# SDCBP – Syndecan binding protein, Bos taurus

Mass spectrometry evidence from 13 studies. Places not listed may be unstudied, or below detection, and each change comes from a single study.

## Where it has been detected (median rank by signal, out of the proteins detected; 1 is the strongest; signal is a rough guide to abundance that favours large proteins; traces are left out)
- milk somatic cells — no. 320 of 1500 (1 study)
- kefir (microbial community with Bos taurus) — no. 240 of 390 (1 study)
- embryo — no. 760 of 1700 (1 study)
- 4-6 cell embryo — no. 1000 of 1600 (1 study)
- blastocyst — no. 1200 of 2200 (2 studies, 1100 to 1300)
- anterior pituitary — no. 1900 of 3800 (1 study)
- arcuate nucleus — no. 2600 of 4300 (1 study)
- testis — no. 2700 of 4400 (1 study)

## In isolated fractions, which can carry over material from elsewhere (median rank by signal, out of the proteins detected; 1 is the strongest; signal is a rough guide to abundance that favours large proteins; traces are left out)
- seminal plasma, extracellular vesicles — no. 41 of 1800 (1 study)
- uterine fluid, extracellular vesicles — no. 88 of 1200 (1 study)
- BL20 cells, extracellular vesicles (Bos taurus with Theileria annulata) — no. 110 of 810 (1 study)
- infant formula, extracellular vesicles — no. 100 of 480 (1 study)
- milk, extracellular vesicles — no. 110 of 490 (1 study)